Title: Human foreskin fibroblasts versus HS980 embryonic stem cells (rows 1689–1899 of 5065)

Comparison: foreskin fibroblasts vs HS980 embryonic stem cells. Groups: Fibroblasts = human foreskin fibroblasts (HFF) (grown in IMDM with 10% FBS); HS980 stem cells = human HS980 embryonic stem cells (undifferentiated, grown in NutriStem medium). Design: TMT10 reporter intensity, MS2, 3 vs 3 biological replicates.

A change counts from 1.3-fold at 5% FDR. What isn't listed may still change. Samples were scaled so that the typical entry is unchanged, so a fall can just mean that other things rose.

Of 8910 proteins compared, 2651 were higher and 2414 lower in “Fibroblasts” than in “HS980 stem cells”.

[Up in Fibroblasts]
symbol	accession	name	factor	consistent replicates	q
SLC25A12	O75746	Electrogenic aspartate/glutamate antiporter SLC25A12, mitochondrial	2.2-fold	3/3	1e-08
CYGB	Q8WWM9	Cytoglobin	2.2-fold	3/3	0.008
COL8A1	P27658	Collagen alpha-1(VIII) chain	2.2-fold	3/3	7e-05
PACS1	Q6VY07	Phosphofurin acidic cluster sorting protein 1	2.2-fold	3/3	5e-09
SIGMAR1	Q99720	Sigma non-opioid intracellular receptor 1	2.2-fold	3/3	2e-08
MAP3K11	Q16584	Mitogen-activated protein kinase kinase kinase 11	2.2-fold	3/3	0.0003
THBS4	P35443	Thrombospondin-4	2.2-fold	3/3	2e-07
AP1S1	P61966	AP-1 complex subunit sigma-1A	2.2-fold	3/3	2e-08
CDC42EP2	O14613	Cdc42 effector protein 2	2.2-fold	3/3	5e-07
EFEMP2	O95967	EGF-containing fibulin-like extracellular matrix protein 2	2.2-fold	3/3	1e-06
ADGRE5	P48960	Adhesion G protein-coupled receptor E5	2.2-fold	3/3	8e-08
DNMBP	Q6XZF7	Dynamin-binding protein	2.2-fold	3/3	1e-08
GRAMD1B	Q3KR37	Protein Aster-B	2.2-fold	3/3	2e-05
NOTCH2	Q04721	Neurogenic locus notch homolog protein 2	2.2-fold	3/3	5e-09
TPM4	P67936	Tropomyosin alpha-4 chain	2.2-fold	3/3	6e-09
ADAMTS2	O95450	A disintegrin and metalloproteinase with thrombospondin motifs 2	2.2-fold	3/3	2e-05
UTRN	P46939	Utrophin	2.2-fold	3/3	6e-09
RASA1	P20936	Ras GTPase-activating protein 1	2.2-fold	3/3	5e-09
SBDS	Q9Y3A5	Ribosome maturation protein SBDS	2.2-fold	3/3	7e-09
SPG21	Q9NZD8	Maspardin	2.2-fold	3/3	9e-08
BPGM	P07738	Bisphosphoglycerate mutase	2.2-fold	3/3	6e-08
TANC2	Q9HCD6	Protein TANC2	2.2-fold	3/3	6e-09
TNFRSF19	Q9NS68	Tumor necrosis factor receptor superfamily member 19	2.2-fold	3/3	6e-06
FHIP2A	Q5W0V3	FHF complex subunit HOOK interacting protein 2A	2.2-fold	3/3	6e-09
COL4A6	Q14031	Collagen alpha-6(IV) chain	2.2-fold	3/3	6e-06
ZNF148	Q9UQR1	Zinc finger protein 148	2.2-fold	3/3	5e-08
TBC1D2B	Q9UPU7	TBC1 domain family member 2B	2.2-fold	3/3	6e-08
PITRM1	Q5JRX3	Presequence protease, mitochondrial	2.2-fold	3/3	6e-09
USP40	Q9NVE5	Ubiquitin carboxyl-terminal hydrolase 40	2.2-fold	3/3	2e-07
UBE3B	Q7Z3V4	Ubiquitin-protein ligase E3B	2.2-fold	3/3	0.0003
OSBPL3	Q9H4L5	Oxysterol-binding protein-related protein 3	2.2-fold	3/3	1e-08
RRAS	P10301	Ras-related protein R-Ras	2.2-fold	3/3	6e-09
DECR1	Q16698	2,4-dienoyl-CoA reductase [(3E)-enoyl-CoA-producing], mitochondrial	2.2-fold	3/3	9e-09
INPP1	P49441	Inositol polyphosphate 1-phosphatase	2.2-fold	3/3	7e-06
H3-7	Q5TEC6	Histone H3-7	2.2-fold	3/3	7e-07
CPEB4	Q17RY0	Cytoplasmic polyadenylation element-binding protein 4	2.2-fold	3/3	3e-06
SHFL	Q9NUL5	Shiftless antiviral inhibitor of ribosomal frameshifting protein	2.2-fold	3/3	3e-06
CLIC3	O95833	Chloride intracellular channel protein 3	2.2-fold	3/3	1e-07
TECPR2	O15040	Tectonin beta-propeller repeat-containing protein 2	2.2-fold	3/3	2e-08
PDLIM2	Q96JY6	PDZ and LIM domain protein 2	2.2-fold	3/3	1e-08
TAPT1	Q6NXT6	Transmembrane anterior posterior transformation protein 1 homolog	2.2-fold	3/3	1e-05
CHMP3	Q9Y3E7	Charged multivesicular body protein 3	2.2-fold	3/3	6e-09
LMF2	Q9BU23	Lipase maturation factor 2	2.2-fold	3/3	1e-08
SCRN3	Q0VDG4	Secernin-3	2.2-fold	3/3	1e-07
SEL1L	Q9UBV2	Protein sel-1 homolog 1	2.1-fold	3/3	6e-09
STAT2	P52630	Signal transducer and activator of transcription 2	2.1-fold	3/3	6e-09
AKT1S1	Q96B36	Proline-rich AKT1 substrate 1	2.1-fold	3/3	8e-07
CD55	P08174	Complement decay-accelerating factor	2.1-fold	3/3	1e-07
RAI14	Q9P0K7	Ankycorbin	2.1-fold	3/3	6e-09
PACS2	Q86VP3	Phosphofurin acidic cluster sorting protein 2	2.1-fold	3/3	1e-05
CDA	P32320	Cytidine deaminase	2.1-fold	3/3	5e-08
HPCAL1/HPCA	P37235	Hippocalcin-like protein 1	2.1-fold	3/3	2e-08
TRPV2	Q9Y5S1	Transient receptor potential cation channel subfamily V member 2	2.1-fold	3/3	8e-08
QSOX1	O00391	Sulfhydryl oxidase 1	2.1-fold	3/3	1e-08
SDC3	O75056	Syndecan-3	2.1-fold	3/3	2e-05
ITGA1	P56199	Integrin alpha-1	2.1-fold	3/3	1e-07
CBR3	O75828	Carbonyl reductase [NADPH] 3	2.1-fold	3/3	5e-09
GYS1	P13807	Glycogen [starch] synthase, muscle	2.1-fold	3/3	7e-09
KIFAP3	Q92845	Kinesin-associated protein 3	2.1-fold	3/3	3e-07
ZFP36L2	P47974	mRNA decay activator protein ZFP36L2	2.1-fold	3/3	1e-08
AFAP1	Q8N556	Actin filament-associated protein 1	2.1-fold	3/3	1e-07
COG5	Q9UP83	Conserved oligomeric Golgi complex subunit 5	2.1-fold	3/3	1e-07
ARL8B	Q9NVJ2	ADP-ribosylation factor-like protein 8B	2.1-fold	3/3	6e-09
COLGALT2	Q8IYK4	Procollagen galactosyltransferase 2	2.1-fold	3/3	7e-06
NOL3	O60936	Nucleolar protein 3	2.1-fold	3/3	2e-05
UEVLD	Q8IX04	Ubiquitin-conjugating enzyme E2 variant 3	2.1-fold	3/3	3e-07
PSME1	Q06323	Proteasome activator complex subunit 1	2.1-fold	3/3	7e-09
ARPC4	P59998	Actin-related protein 2/3 complex subunit 4	2.1-fold	3/3	7e-09
SLC33A1	O00400	Acetyl-coenzyme A transporter 1	2.1-fold	3/3	3e-08
EGLN1	Q9GZT9	Egl nine homolog 1	2.1-fold	3/3	7e-08
TXN	P10599	Thioredoxin	2.1-fold	3/3	7e-08
PURB	Q96QR8	Transcriptional regulator protein Pur-beta	2.1-fold	3/3	6e-08
SERPINB1	P30740	Leukocyte elastase inhibitor	2.1-fold	3/3	1e-08
RALB	P11234	Ras-related protein Ral-B	2.1-fold	3/3	2e-07
TBX2	Q13207	T-box transcription factor TBX2	2.1-fold	3/3	3e-07
BICD2	Q8TD16	Protein bicaudal D homolog 2	2.1-fold	3/3	7e-09
CDKN2A	P42771	Cyclin-dependent kinase inhibitor 2A	2.1-fold	3/3	9e-05
CAB39L	Q9H9S4	Calcium-binding protein 39-like	2.1-fold	3/3	8e-07
GALNT4	Q8N4A0	Polypeptide N-acetylgalactosaminyltransferase 4	2.1-fold	3/3	3e-06
DBNL	Q9UJU6	Drebrin-like protein	2.1-fold	3/3	6e-09
MAP7D1	Q3KQU3	MAP7 domain-containing protein 1	2.1-fold	3/3	6e-09
ZNF770	Q6IQ21	Zinc finger protein 770	2.1-fold	3/3	5e-06
SERINC3	Q13530	Serine incorporator 3	2.1-fold	3/3	5e-08
GOPC	Q9HD26	Golgi-associated PDZ and coiled-coil motif-containing protein	2.1-fold	3/3	7e-09
HLA-B	P01889	HLA class I histocompatibility antigen, B alpha chain	2.1-fold	3/3	2e-06
SSH1	Q8WYL5	Protein phosphatase Slingshot homolog 1	2.1-fold	3/3	2e-08
ARHGAP1	Q07960	Rho GTPase-activating protein 1	2.1-fold	3/3	2e-08
TSG101	Q99816	Tumor susceptibility gene 101 protein	2.1-fold	3/3	7e-09
AZI2	Q9H6S1	5-azacytidine-induced protein 2	2.1-fold	3/3	3e-06
ZNF503	Q96F45	Zinc finger protein 503	2.1-fold	3/3	2e-05
CRTAP	O75718	Cartilage-associated protein	2.1-fold	3/3	7e-09
SCP2	P22307	Sterol carrier protein 2	2.1-fold	3/3	0.0002
TCIRG1	Q13488	V-type proton ATPase 116 kDa subunit a 3	2.1-fold	3/3	7e-09
TAOK1	Q7L7X3	Serine/threonine-protein kinase TAO1	2.1-fold	3/3	9e-09
PHYHD1	Q5SRE7	Phytanoyl-CoA dioxygenase domain-containing protein 1	2.1-fold	3/3	1e-05
PCBP4	P57723	Poly(rC)-binding protein 4	2.1-fold	3/3	2e-07
MAGI2	Q86UL8	Membrane-associated guanylate kinase, WW and PDZ domain-containing protein 2	2.1-fold	3/3	3e-05
MOB3A	Q96BX8	MOB kinase activator 3A	2.1-fold	3/3	1e-08
BMP1	P13497	Bone morphogenetic protein 1	2.1-fold	3/3	2e-07
STK25	O00506	Serine/threonine-protein kinase 25	2.1-fold	3/3	4e-07
FKBP15	Q5T1M5	FK506-binding protein 15	2.1-fold	3/3	1e-08
BMPR2	Q13873	Bone morphogenetic protein receptor type-2	2.1-fold	3/3	8e-06
NSF	P46459	Vesicle-fusing ATPase	2.1-fold	3/3	6e-09
ENTPD7	Q9NQZ7	Ectonucleoside triphosphate diphosphohydrolase 7	2.1-fold	3/3	0.0003
TRIO	O75962	Triple functional domain protein	2.1-fold	3/3	1e-05
MINDY3	Q9H8M7	Ubiquitin carboxyl-terminal hydrolase MINDY-3	2.1-fold	3/3	1e-08

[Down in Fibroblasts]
symbol	protein id	protein name	factor	consistent replicates	q
RASGRP2	Q7LDG7	RAS guanyl-releasing protein 2	1.7-fold	3/3	0.0002
ZNF121	P58317	Zinc finger protein 121	1.7-fold	3/3	3e-06
MCL1	Q07820	Induced myeloid leukemia cell differentiation protein Mcl-1	1.7-fold	3/3	1e-05
CCNL2	Q96S94	Cyclin-L2	1.7-fold	3/3	7e-07
POLE	Q07864	DNA polymerase epsilon catalytic subunit A	1.7-fold	3/3	5e-08
NLN	Q9BYT8	Neurolysin, mitochondrial	1.7-fold	3/3	3e-07
RFC5	P40937	Replication factor C subunit 5	1.7-fold	3/3	5e-08
COA7	Q96BR5	Cytochrome c oxidase assembly factor 7	1.7-fold	3/3	2e-07
FLT1	P17948	Vascular endothelial growth factor receptor 1	1.7-fold	3/3	2e-07
HNRNPL	P14866	Heterogeneous nuclear ribonucleoprotein L	1.7-fold	3/3	5e-08
CDH1	P12830	Cadherin-1	1.7-fold	3/3	5e-07
MED14	O60244	Mediator of RNA polymerase II transcription subunit 14	1.7-fold	3/3	1e-07
PLD3	Q8IV08	5'-3' exonuclease PLD3	1.7-fold	3/3	4e-08
DUT	P33316	Deoxyuridine 5'-triphosphate nucleotidohydrolase, mitochondrial	1.7-fold	3/3	2e-06
KNSTRN	Q9Y448	Small kinetochore-associated protein	1.7-fold	3/3	9e-07
THAP11	Q96EK4	THAP domain-containing protein 11	1.7-fold	3/3	2e-06
ARHGEF26	Q96DR7	Rho guanine nucleotide exchange factor 26	1.7-fold	3/3	1e-05
ARSL	P51690	Arylsulfatase L	1.7-fold	3/3	2e-07
RERE	Q9P2R6	Arginine-glutamic acid dipeptide repeats protein	1.7-fold	3/3	1e-06
MAGI1	Q96QZ7	Membrane-associated guanylate kinase, WW and PDZ domain-containing protein 1	1.7-fold	3/3	2e-07
ERVK-5/ERVK-8/ERVK-6/…	Q9HDB9	Endogenous retrovirus group K member 5 Gag polyprotein	1.7-fold	3/3	2e-06
RTN4R	Q9BZR6	Reticulon-4 receptor	1.7-fold	3/3	0.0004
CADM1	Q9BY67	Cell adhesion molecule 1	1.7-fold	3/3	2e-06
RSRC2	Q7L4I2	Arginine/serine-rich coiled-coil protein 2	1.7-fold	3/3	5e-08
FANCA	O15360	Fanconi anemia group A protein	1.7-fold	3/3	3e-06
CCDC134	Q9H6E4	Coiled-coil domain-containing protein 134	1.7-fold	3/3	2e-06
UTP6	Q9NYH9	U3 small nucleolar RNA-associated protein 6 homolog	1.7-fold	3/3	5e-08
NAALAD2	Q9Y3Q0	N-acetylated-alpha-linked acidic dipeptidase 2	1.7-fold	3/3	2e-05
SLC25A13	Q9UJS0	Electrogenic aspartate/glutamate antiporter SLC25A13, mitochondrial	1.7-fold	3/3	8e-08
NSUN5	Q96P11	28S rRNA (cytosine-C(5))-methyltransferase	1.7-fold	3/3	5e-08
ZNF280C	Q8ND82	Zinc finger protein 280C	1.7-fold	3/3	3e-06
SSBP1	Q04837	Single-stranded DNA-binding protein, mitochondrial	1.7-fold	3/3	6e-08
CARD11	Q9BXL7	Caspase recruitment domain-containing protein 11	1.7-fold	3/3	1e-06
CSE1L	P55060	Exportin-2	1.7-fold	3/3	4e-08
UPRT	Q96BW1	Uracil phosphoribosyltransferase homolog	1.7-fold	3/3	3e-07
TRA2B	P62995	Transformer-2 protein homolog beta	1.7-fold	3/3	1e-07
SV2A	Q7L0J3	Synaptic vesicle glycoprotein 2A	1.7-fold	3/3	4e-07
AHCY	P23526	Adenosylhomocysteinase	1.7-fold	3/3	5e-08
GPRASP3	Q6PI77	G protein-coupled receptor associated sorting protein 3	1.7-fold	3/3	2e-05
GALNT7	Q86SF2	N-acetylgalactosaminyltransferase 7	1.7-fold	3/3	7e-08
PPP1R3B	Q86XI6	Protein phosphatase 1 regulatory subunit 3B	1.7-fold	3/3	1e-05
CTBP2	P56545	C-terminal-binding protein 2	1.7-fold	3/3	5e-08
AIG1	Q9NVV5	Androgen-induced gene 1 protein	1.7-fold	3/3	0.004
LARGE2	Q8N3Y3	Xylosyl- and glucuronyltransferase LARGE2	1.7-fold	3/3	9e-06
SECISBP2	Q96T21	Selenocysteine insertion sequence-binding protein 2	1.7-fold	3/3	4e-07
DNAJB6	O75190	DnaJ homolog subfamily B member 6	1.7-fold	3/3	2e-07
JUP	P14923	Junction plakoglobin	1.7-fold	3/3	5e-07
CBX1	P83916	Chromobox protein homolog 1	1.7-fold	3/3	4e-07
ACIN1	Q9UKV3	Apoptotic chromatin condensation inducer in the nucleus	1.7-fold	3/3	6e-08
GOLM1	Q8NBJ4	Golgi membrane protein 1	1.7-fold	3/3	1e-07
HASPIN	Q8TF76	Serine/threonine-protein kinase haspin	1.7-fold	3/3	0.001
TCEAL7	Q9BRU2	Transcription elongation factor A protein-like 7	1.7-fold	3/3	3e-06
WDR43	Q15061	WD repeat-containing protein 43	1.7-fold	3/3	4e-06
TIMM10B	Q9Y5J6	Mitochondrial import inner membrane translocase subunit Tim10 B	1.7-fold	3/3	0.0001
JADE1	Q6IE81	Protein Jade-1	1.7-fold	3/3	1e-06
USP28	Q96RU2	Ubiquitin carboxyl-terminal hydrolase 28	1.7-fold	3/3	6e-08
SHQ1	Q6PI26	Protein SHQ1 homolog	1.7-fold	3/3	2e-06
ATP2A1	O14983	Sarcoplasmic/endoplasmic reticulum calcium ATPase 1	1.7-fold	3/3	0.0002
PSPH	P78330	Phosphoserine phosphatase	1.7-fold	3/3	1e-07
SLC27A6	Q9Y2P4	Long-chain fatty acid transport protein 6	1.7-fold	3/3	3e-06
RFC4	P35249	Replication factor C subunit 4	1.7-fold	3/3	5e-08
TNKS2	Q9H2K2	Poly [ADP-ribose] polymerase tankyrase-2	1.7-fold	3/3	0.04
BAZ1B	Q9UIG0	Tyrosine-protein kinase BAZ1B	1.7-fold	3/3	2e-07
PALM3	A6NDB9	Paralemmin-3	1.7-fold	3/3	5e-08
FAM171A2	A8MVW0	Protein FAM171A2	1.7-fold	3/3	0.0003
COX7B	P24311	Cytochrome c oxidase subunit 7B, mitochondrial	1.7-fold	3/3	3e-06
BOD1	Q96IK1	Biorientation of chromosomes in cell division protein 1	1.7-fold	3/3	6e-07
DRG1	Q9Y295	Developmentally-regulated GTP-binding protein 1	1.7-fold	3/3	5e-08
EIF1AX	P47813	Eukaryotic translation initiation factor 1A, X-chromosomal	1.7-fold	3/3	5e-08
POLR2H	P52434	DNA-directed RNA polymerases I, II, and III subunit RPABC3	1.7-fold	3/3	5e-08
POLR1B	Q9H9Y6	DNA-directed RNA polymerase I subunit RPA2	1.7-fold	3/3	6e-08
TBRG4	Q969Z0	FAST kinase domain-containing protein 4	1.7-fold	3/3	6e-08
CGAS	Q8N884	Cyclic GMP-AMP synthase	1.7-fold	3/3	9e-08
SFR1	Q86XK3	Swi5-dependent recombination DNA repair protein 1 homolog	1.7-fold	3/3	0.0002
H1-5	P16401	Histone H1.5	1.7-fold	3/3	2e-07
SLX9	Q9NSI2	Ribosome biogenesis protein SLX9 homolog	1.7-fold	3/3	8e-08
PPM1L	Q5SGD2	Protein phosphatase 1L	1.7-fold	3/3	0.0002
TPGS1	Q6ZTW0	Tubulin polyglutamylase complex subunit 1	1.7-fold	3/3	0.01
ARID3A	Q99856	AT-rich interactive domain-containing protein 3A	1.7-fold	3/3	7e-08
RBM12B	Q8IXT5	RNA-binding protein 12B	1.7-fold	3/3	5e-08
WWP1	Q9H0M0	NEDD4-like E3 ubiquitin-protein ligase WWP1	1.7-fold	3/3	4e-06
ESPL1	Q14674	Separin	1.7-fold	3/3	9e-07
RHPN2	Q8IUC4	Rhophilin-2	1.7-fold	3/3	7e-08
SUPT16H	Q9Y5B9	FACT complex subunit SPT16	1.7-fold	3/3	6e-08
GDPD1	Q8N9F7	Lysophospholipase D GDPD1	1.7-fold	3/3	4e-06
POLR2J	P52435	DNA-directed RNA polymerase II subunit RPB11-a	1.7-fold	3/3	6e-07
NUSAP1	Q9BXS6	Nucleolar and spindle-associated protein 1	1.7-fold	3/3	6e-08
DGKE	P52429	Diacylglycerol kinase epsilon	1.7-fold	3/3	0.0002
UBE2T	Q9NPD8	Ubiquitin-conjugating enzyme E2 T	1.7-fold	3/3	1e-07
PCGF2	P35227	Polycomb group RING finger protein 2	1.7-fold	3/3	0.0001
AAAS	Q9NRG9	Aladin	1.7-fold	3/3	5e-08
ACTR5	Q9H9F9	Actin-related protein 5	1.7-fold	3/3	3e-07
GALNT14	Q96FL9	Polypeptide N-acetylgalactosaminyltransferase 14	1.7-fold	3/3	4e-05
SEPTIN6	Q14141	Septin-6	1.7-fold	3/3	1e-06
EPHB4	P54760	Ephrin type-B receptor 4	1.7-fold	3/3	6e-08
FTH1	P02794	Ferritin heavy chain	1.7-fold	3/3	2e-07
PES1	O00541	Pescadillo homolog	1.7-fold	3/3	7e-08
YBX2	Q9Y2T7	Y-box-binding protein 2	1.7-fold	3/3	3e-05
CPAP	Q9HC77	Centrosomal P4.1-associated protein	1.7-fold	3/3	6e-06
FAM76B	Q5HYJ3	Protein FAM76B	1.7-fold	3/3	9e-07
RAB9A	P51151	Ras-related protein Rab-9A	1.7-fold	3/3	1e-06
CLK2	P49760	Dual specificity protein kinase CLK2	1.7-fold	3/3	5e-06
SNRPF	P62306	Small nuclear ribonucleoprotein F	1.7-fold	3/3	0.005
N4BP2	Q86UW6	NEDD4-binding protein 2	1.7-fold	3/3	4e-07
CTDSPL2	Q05D32	CTD small phosphatase-like protein 2	1.7-fold	3/3	2e-06